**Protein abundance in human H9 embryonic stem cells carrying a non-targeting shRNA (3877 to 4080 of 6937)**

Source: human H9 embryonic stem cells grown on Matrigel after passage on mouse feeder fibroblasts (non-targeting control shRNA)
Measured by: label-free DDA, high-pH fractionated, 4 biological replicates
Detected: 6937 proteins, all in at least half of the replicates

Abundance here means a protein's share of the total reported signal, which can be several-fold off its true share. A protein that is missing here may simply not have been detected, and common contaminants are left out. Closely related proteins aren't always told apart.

| rank | gene | protein name | abundance (ppm) | found in |
| --- | --- | --- | --- | --- |
| 3877 | ABAT | 4-aminobutyrate aminotransferase, mitochondrial | 21 | 4/4 |
| 3878 | PNISR | Arginine/serine-rich protein PNISR | 21 | 4/4 |
| 3879 | ADGRL2 | Adhesion G protein-coupled receptor L2 | 21 | 4/4 |
| 3880 | STK4 | Serine/threonine-protein kinase 4 | 21 | 4/4 |
| 3881 | SV2A | Synaptic vesicle glycoprotein 2A | 21 | 4/4 |
| 3882 | UQCR10 | Cytochrome b-c1 complex subunit 9 | 21 | 3/4 |
| 3883 | AKR1B1 | Aldo-keto reductase family 1 member B1 | 21 | 4/4 |
| 3884 | NIT2 | Omega-amidase NIT2 | 21 | 4/4 |
| 3885 | COX6C | Cytochrome c oxidase subunit 6C | 21 | 4/4 |
| 3886 | PRRC1 | Protein PRRC1 | 21 | 4/4 |
| 3887 | SELENON | Selenoprotein N | 21 | 4/4 |
| 3888 | ESRP2 | Epithelial splicing regulatory protein 2 | 21 | 4/4 |
| 3889 | ANXA1 | Annexin A1 | 21 | 3/4 |
| 3890 | NOTCH1 | Neurogenic locus notch homolog protein 1 | 21 | 4/4 |
| 3891 | TMEM41B | Transmembrane protein 41B | 21 | 4/4 |
| 3892 | INF2 | Inverted formin-2 | 21 | 4/4 |
| 3893 | TAX1BP1 | Tax1-binding protein 1 | 21 | 4/4 |
| 3894 | CASP6 | Caspase-6 | 21 | 4/4 |
| 3895 | CHCHD2/CHCHD2P9 | Coiled-coil-helix-coiled-coil-helix domain-containing protein 2 | 21 | 4/4 |
| 3896 | MPI | Mannose-6-phosphate isomerase | 21 | 4/4 |
| 3897 | MEPCE | 7SK snRNA methylphosphate capping enzyme | 21 | 4/4 |
| 3898 | CISD1 | CDGSH iron-sulfur domain-containing protein 1 | 21 | 4/4 |
| 3899 | BMPR1A | Bone morphogenetic protein receptor type-1A | 21 | 4/4 |
| 3900 | PTPN6 | Tyrosine-protein phosphatase non-receptor type 6 | 21 | 4/4 |
| 3901 | ZWILCH | Protein zwilch homolog | 21 | 4/4 |
| 3902 | ZNFX1 | NFX1-type zinc finger-containing protein 1 | 21 | 4/4 |
| 3903 | CLN6 | Ceroid-lipofuscinosis neuronal protein 6 | 21 | 4/4 |
| 3904 | ZNF93 | Zinc finger protein 93 | 21 | 4/4 |
| 3905 | NCEH1 | Neutral cholesterol ester hydrolase 1 | 21 | 4/4 |
| 3906 | PPFIBP1 | Liprin-beta-1 | 21 | 4/4 |
| 3907 | EFHD2 | EF-hand domain-containing protein D2 | 21 | 4/4 |
| 3908 | RTN3 | Reticulon-3 | 21 | 4/4 |
| 3909 | PRKAG1 | 5'-AMP-activated protein kinase subunit gamma-1 | 21 | 4/4 |
| 3910 | ITGA2 | Integrin alpha-2 | 21 | 4/4 |
| 3911 | KDM5A | Lysine-specific demethylase 5A | 21 | 4/4 |
| 3912 | METTL1 | tRNA (guanine-N(7)-)-methyltransferase | 21 | 4/4 |
| 3913 | ALMS1 | Centrosome-associated protein ALMS1 | 21 | 4/4 |
| 3914 | FDX1 | Adrenodoxin, mitochondrial | 21 | 4/4 |
| 3915 | NHLRC2 | NHL repeat-containing protein 2 | 21 | 4/4 |
| 3916 | PDCL | Phosducin-like protein | 21 | 4/4 |
| 3917 | Sec61g | Protein transport protein Sec61 subunit gamma | 21 | 4/4 |
| 3918 | UIMC1 | BRCA1-A complex subunit RAP80 | 21 | 4/4 |
| 3919 | EMSY | BRCA2-interacting transcriptional repressor EMSY | 21 | 4/4 |
| 3920 | SHANK2 | SH3 and multiple ankyrin repeat domains protein 2 | 21 | 4/4 |
| 3921 | DROSHA | Ribonuclease 3 | 21 | 4/4 |
| 3922 | ZNF622 | Cytoplasmic 60S subunit biogenesis factor ZNF622 | 21 | 4/4 |
| 3923 | VPS35L | VPS35 endosomal protein-sorting factor-like | 21 | 4/4 |
| 3924 | VPS13D | Intermembrane lipid transfer protein VPS13D | 21 | 4/4 |
| 3925 | DDX49 | Probable ATP-dependent RNA helicase DDX49 | 21 | 4/4 |
| 3926 | SEMA4B | Semaphorin-4B | 21 | 4/4 |
| 3927 | STIM1 | Stromal interaction molecule 1 | 21 | 4/4 |
| 3928 | POLR1B | DNA-directed RNA polymerase I subunit RPA2 | 21 | 4/4 |
| 3929 | ALG6 | Dolichyl pyrophosphate Man9GlcNAc2 alpha-1,3-glucosyltransferase | 21 | 4/4 |
| 3930 | ARHGAP8 | Rho GTPase-activating protein 8 | 21 | 4/4 |
| 3931 | ORC1 | Origin recognition complex subunit 1 | 21 | 4/4 |
| 3932 | TOPBP1 | DNA topoisomerase 2-binding protein 1 | 21 | 4/4 |
| 3933 | SMN1 | Survival motor neuron protein | 21 | 4/4 |
| 3934 | MAP7D3 | MAP7 domain-containing protein 3 | 21 | 4/4 |
| 3935 | AGAP3 | Arf-GAP with GTPase, ANK repeat and PH domain-containing protein 3 | 21 | 4/4 |
| 3936 | ATG4B | Cysteine protease ATG4B | 21 | 4/4 |
| 3937 | GEMIN6 | Gem-associated protein 6 | 21 | 4/4 |
| 3938 | CD200 | OX-2 membrane glycoprotein | 21 | 4/4 |
| 3939 | CARD11 | Caspase recruitment domain-containing protein 11 | 21 | 4/4 |
| 3940 | SIX4 | Homeobox protein SIX4 | 21 | 4/4 |
| 3941 | APTX | Aprataxin | 21 | 4/4 |
| 3942 | MKLN1 | Muskelin | 21 | 4/4 |
| 3943 | Selenot | Thioredoxin reductase-like selenoprotein T | 21 | 3/4 |
| 3944 | SELENOS | Selenoprotein S | 21 | 4/4 |
| 3945 | LONP2 | Lon protease homolog 2, peroxisomal | 21 | 4/4 |
| 3946 | DVL2 | Segment polarity protein dishevelled homolog DVL-2 | 21 | 4/4 |
| 3947 | DPPA2 | Developmental pluripotency-associated protein 2 | 21 | 4/4 |
| 3948 | TNS3 | Tensin-3 | 21 | 4/4 |
| 3949 | LIMD1 | LIM domain-containing protein 1 | 21 | 4/4 |
| 3950 | UBE2R2 | Ubiquitin-conjugating enzyme E2 R2 | 21 | 4/4 |
| 3951 | SLC9A1 | Sodium/hydrogen exchanger 1 | 21 | 4/4 |
| 3952 | PTAR1 | Protein prenyltransferase alpha subunit repeat-containing protein 1 | 21 | 4/4 |
| 3953 | NGRN | Neugrin | 21 | 4/4 |
| 3954 | POTEE/POTEI/POTEF/… | POTE ankyrin domain family member E | 21 | 4/4 |
| 3955 | NDUFAF1 | Complex I intermediate-associated protein 30, mitochondrial | 21 | 4/4 |
| 3956 | RIOK2 | Serine/threonine-protein kinase RIO2 | 21 | 4/4 |
| 3957 | NCAPG2 | Condensin-2 complex subunit G2 | 21 | 4/4 |
| 3958 | BCKDK | Branched-chain alpha-ketoacid dehydrogenase kinase | 21 | 4/4 |
| 3959 | MAN1B1 | Endoplasmic reticulum mannosyl-oligosaccharide 1,2-alpha-mannosidase | 20 | 4/4 |
| 3960 | ZGPAT | Zinc finger CCCH-type with G patch domain-containing protein | 20 | 4/4 |
| 3961 | UXS1 | UDP-glucuronic acid decarboxylase 1 | 20 | 4/4 |
| 3962 | LANCL2 | LanC-like protein 2 | 20 | 4/4 |
| 3963 | FERMT1 | Fermitin family homolog 1 | 20 | 4/4 |
| 3964 | MAP4K5 | Mitogen-activated protein kinase kinase kinase kinase 5 | 20 | 4/4 |
| 3965 | SCFD2 | Sec1 family domain-containing protein 2 | 20 | 4/4 |
| 3966 | MTMR6 | Phosphatidylinositol-3,5-bisphosphate 3-phosphatase MTMR6 | 20 | 4/4 |
| 3967 | SAV1 | Protein salvador homolog 1 | 20 | 3/4 |
| 3968 | TRAPPC2L | Trafficking protein particle complex subunit 2-like protein | 20 | 4/4 |
| 3969 | RPF1 | Ribosome production factor 1 | 20 | 4/4 |
| 3970 | SPR | Sepiapterin reductase | 20 | 4/4 |
| 3971 | RAP1GAP2 | Rap1 GTPase-activating protein 2 | 20 | 4/4 |
| 3972 | MTHFD2 | Bifunctional methylenetetrahydrofolate dehydrogenase/cyclohydrolase, mitochondrial | 20 | 4/4 |
| 3973 | STARD7 | StAR-related lipid transfer protein 7, mitochondrial | 20 | 4/4 |
| 3974 | PDZD11 | PDZ domain-containing protein 11 | 20 | 4/4 |
| 3975 | DNAJB14 | DnaJ homolog subfamily B member 14 | 20 | 4/4 |
| 3976 | UCKL1 | Uridine-cytidine kinase-like 1 | 20 | 4/4 |
| 3977 | Cltb | Clathrin light chain B | 20 | 4/4 |
| 3978 | SLC6A8 | Sodium- and chloride-dependent creatine transporter 1 | 20 | 4/4 |
| 3979 | KIF15 | Kinesin-like protein KIF15 | 20 | 4/4 |
| 3980 | PALS1 | Protein PALS1 | 20 | 4/4 |
| 3981 | TYMS | Thymidylate synthase | 20 | 4/4 |
| 3982 | SELENBP1 | Methanethiol oxidase | 20 | 4/4 |
| 3983 | Kif3c | Kinesin-like protein KIF3C | 20 | 3/4 |
| 3984 | PSRC1 | Proline/serine-rich coiled-coil protein 1 | 20 | 4/4 |
| 3985 | AMT | Aminomethyltransferase, mitochondrial | 20 | 4/4 |
| 3986 | HARS2 | Histidine--tRNA ligase, mitochondrial | 20 | 4/4 |
| 3987 | RAB12 | Ras-related protein Rab-12 | 20 | 4/4 |
| 3988 | EZH2 | Histone-lysine N-methyltransferase EZH2 | 20 | 4/4 |
| 3989 | POLA2 | DNA polymerase alpha subunit B | 20 | 4/4 |
| 3990 | TRUB1 | Pseudouridylate synthase TRUB1 | 20 | 4/4 |
| 3991 | ING1 | Inhibitor of growth protein 1 | 20 | 4/4 |
| 3992 | SMG7 | Nonsense-mediated mRNA decay factor SMG7 | 20 | 4/4 |
| 3993 | SMYD3 | Histone-lysine N-methyltransferase SMYD3 | 20 | 4/4 |
| 3994 | Gabrb3/Gabrb1/Gabrb2 | Gamma-aminobutyric acid receptor subunit beta-3 | 20 | 4/4 |
| 3995 | POP4 | Ribonuclease P protein subunit p29 | 20 | 4/4 |
| 3996 | NID1 | Nidogen-1 | 20 | 4/4 |
| 3997 | TUT1 | Speckle targeted PIP5K1A-regulated poly(A) polymerase | 20 | 4/4 |
| 3998 | AGPAT4 | 1-acyl-sn-glycerol-3-phosphate acyltransferase delta | 20 | 4/4 |
| 3999 | SOX13 | Transcription factor SOX-13 | 20 | 4/4 |
| 4000 | RELCH | RAB11-binding protein RELCH | 20 | 4/4 |
| 4001 | EHD3 | EH domain-containing protein 3 | 20 | 4/4 |
| 4002 | PIAS1 | E3 SUMO-protein ligase PIAS1 | 20 | 4/4 |
| 4003 | ABCB8 | Mitochondrial potassium channel ATP-binding subunit | 20 | 4/4 |
| 4004 | BRWD1 | Bromodomain and WD repeat-containing protein 1 | 20 | 4/4 |
| 4005 | HMGXB4 | HMG domain-containing protein 4 | 20 | 4/4 |
| 4006 | CACNA2D1 | Voltage-dependent calcium channel subunit alpha-2/delta-1 | 20 | 4/4 |
| 4007 | GPR143 | G-protein coupled receptor 143 | 20 | 4/4 |
| 4008 | PPP2CA | Serine/threonine-protein phosphatase 2A catalytic subunit alpha isoform | 20 | 3/4 |
| 4009 | CTU2 | Cytoplasmic tRNA 2-thiolation protein 2 | 20 | 4/4 |
| 4010 | GFER | FAD-linked sulfhydryl oxidase ALR | 20 | 4/4 |
| 4011 | LCLAT1 | Lysocardiolipin acyltransferase 1 | 20 | 4/4 |
| 4012 | ARIH2 | E3 ubiquitin-protein ligase ARIH2 | 20 | 4/4 |
| 4013 | RASA2 | Ras GTPase-activating protein 2 | 20 | 4/4 |
| 4014 | BABAM2 | BRISC and BRCA1-A complex member 2 | 20 | 4/4 |
| 4015 | SLC25A1 | Tricarboxylate transport protein, mitochondrial | 20 | 4/4 |
| 4016 | STAMBP | STAM-binding protein | 20 | 4/4 |
| 4017 | BLTP3A | Bridge-like lipid transfer protein family member 3A | 20 | 4/4 |
| 4018 | SAAL1 | Protein SAAL1 | 20 | 4/4 |
| 4019 | ZIC3 | Zinc finger protein ZIC 3 | 20 | 4/4 |
| 4020 | NKRF | NF-kappa-B-repressing factor | 20 | 4/4 |
| 4021 | ELMO2 | Engulfment and cell motility protein 2 | 20 | 4/4 |
| 4022 | AFG1L | AFG1-like ATPase | 20 | 3/4 |
| 4023 | MACO1 | Macoilin | 20 | 4/4 |
| 4024 | MPC2 | Mitochondrial pyruvate carrier 2 | 20 | 4/4 |
| 4025 | BCAR1 | Breast cancer anti-estrogen resistance protein 1 | 20 | 4/4 |
| 4026 | GNPAT | Dihydroxyacetone phosphate acyltransferase | 20 | 4/4 |
| 4027 | HMOX1 | Heme oxygenase 1 | 20 | 4/4 |
| 4028 | ALKBH7 | Alpha-ketoglutarate-dependent dioxygenase alkB homolog 7, mitochondrial | 20 | 4/4 |
| 4029 | PRKCA | Protein kinase C alpha type | 20 | 4/4 |
| 4030 | TAF9 | Transcription initiation factor TFIID subunit 9 | 19 | 4/4 |
| 4031 | AMIGO3 | Amphoterin-induced protein 3 | 19 | 3/4 |
| 4032 | REEP5 | Receptor expression-enhancing protein 5 | 19 | 4/4 |
| 4033 | CDC45 | Cell division control protein 45 homolog | 19 | 4/4 |
| 4034 | PIMREG | Protein PIMREG | 19 | 4/4 |
| 4035 | PMVK | Phosphomevalonate kinase | 19 | 4/4 |
| 4036 | AS3MT | Arsenite methyltransferase | 19 | 4/4 |
| 4037 | NSRP1 | Nuclear speckle splicing regulatory protein 1 | 19 | 4/4 |
| 4038 | DMAC1 | Distal membrane-arm assembly complex protein 1 | 19 | 4/4 |
| 4039 | PHLDB1 | Pleckstrin homology-like domain family B member 1 | 19 | 4/4 |
| 4040 | LZIC | Protein LZIC | 19 | 4/4 |
| 4041 | MRPL27 | Large ribosomal subunit protein bL27m | 19 | 4/4 |
| 4042 | SERPINB6 | Serpin B6 | 19 | 4/4 |
| 4043 | ALS2 | Alsin | 19 | 4/4 |
| 4044 | FMR1 | Fragile X messenger ribonucleoprotein 1 | 19 | 4/4 |
| 4045 | PARG | Poly(ADP-ribose) glycohydrolase | 19 | 4/4 |
| 4046 | RABGGTB | Geranylgeranyl transferase type-2 subunit beta | 19 | 4/4 |
| 4047 | COA1 | Cytochrome c oxidase assembly factor 1 homolog | 19 | 4/4 |
| 4048 | TBCC | Tubulin-specific chaperone C | 19 | 4/4 |
| 4049 | ADPGK | ADP-dependent glucokinase | 19 | 4/4 |
| 4050 | P4HA2 | Prolyl 4-hydroxylase subunit alpha-2 | 19 | 4/4 |
| 4051 | PON2 | Serum paraoxonase/arylesterase 2 | 19 | 4/4 |
| 4052 | NDUFB5 | NADH dehydrogenase [ubiquinone] 1 beta subcomplex subunit 5, mitochondrial | 19 | 4/4 |
| 4053 | MAP3K4 | Mitogen-activated protein kinase kinase kinase 4 | 19 | 4/4 |
| 4054 | TMEM106B | Transmembrane protein 106B | 19 | 4/4 |
| 4055 | VPS39 | Vam6/Vps39-like protein | 19 | 4/4 |
| 4056 | MAGED4 | Melanoma-associated antigen D4 | 19 | 4/4 |
| 4057 | HEXIM1 | Protein HEXIM1 | 19 | 4/4 |
| 4058 | TAF1C | TATA box-binding protein-associated factor RNA polymerase I subunit C | 19 | 4/4 |
| 4059 | HSPBP1 | Hsp70-binding protein 1 | 19 | 4/4 |
| 4060 | NECAP2 | Adaptin ear-binding coat-associated protein 2 | 19 | 4/4 |
| 4061 | C17orf75 | Protein Njmu-R1 | 19 | 4/4 |
| 4062 | N4BP2 | NEDD4-binding protein 2 | 19 | 4/4 |
| 4063 | CCNH | Cyclin-H | 19 | 4/4 |
| 4064 | NEMP1 | Nuclear envelope integral membrane protein 1 | 19 | 4/4 |
| 4065 | ETFDH | Electron transfer flavoprotein-ubiquinone oxidoreductase, mitochondrial | 19 | 4/4 |
| 4066 | WARS2 | Tryptophan--tRNA ligase, mitochondrial | 19 | 4/4 |
| 4067 | FGFR1 | Fibroblast growth factor receptor 1 | 19 | 4/4 |
| 4068 | PIK3R4 | Phosphoinositide 3-kinase regulatory subunit 4 | 19 | 4/4 |
| 4069 | SEMA4C | Semaphorin-4C | 19 | 4/4 |
| 4070 | PARS2 | Probable proline--tRNA ligase, mitochondrial | 19 | 4/4 |
| 4071 | EPHB4 | Ephrin type-B receptor 4 | 19 | 4/4 |
| 4072 | HMCES | Abasic site processing protein HMCES | 19 | 4/4 |
| 4073 | TRIM32 | E3 ubiquitin-protein ligase TRIM32 | 19 | 4/4 |
| 4074 | ALG9 | Alpha-1,2-mannosyltransferase ALG9 | 19 | 4/4 |
| 4075 | HSD17B11 | Estradiol 17-beta-dehydrogenase 11 | 19 | 4/4 |
| 4076 | NSMCE3 | Non-structural maintenance of chromosomes element 3 homolog | 19 | 4/4 |
| 4077 | PFDN1 | Prefoldin subunit 1 | 19 | 4/4 |
| 4078 | SLC33A1 | Acetyl-coenzyme A transporter 1 | 19 | 4/4 |
| 4079 | FAM118B | Protein FAM118B | 19 | 4/4 |
| 4080 | PHB1 | Prohibitin 1 | 19 | 4/4 |